ZEAMMB73_Zm00001d003017 – Adenosine kinase 2 in Zea mays [A0A1D6E5Z6]

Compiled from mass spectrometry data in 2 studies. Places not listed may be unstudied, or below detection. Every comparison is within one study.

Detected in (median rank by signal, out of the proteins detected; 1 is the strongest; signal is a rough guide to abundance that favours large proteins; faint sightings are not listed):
• callus; no. 830 of 1400 (1 study)
• root; no. 1200 of 2100 (1 study)

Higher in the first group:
• callus induced in culture from immature zygotic embryos of maize Tuxpeño VS-535 vs immature zygotic embryos of maize Tuxpeño VS-535 | callus induced from immature embryo (one month) vs immature embryo | 3.6-fold (n=3)
• callus induced in culture from mature zygotic embryos of maize Tuxpeño VS-535 vs mature zygotic embryos of maize Tuxpeño VS-535 | callus induced from mature embryo (one month) vs mature embryo | quantified only in Callus from mature (n=3)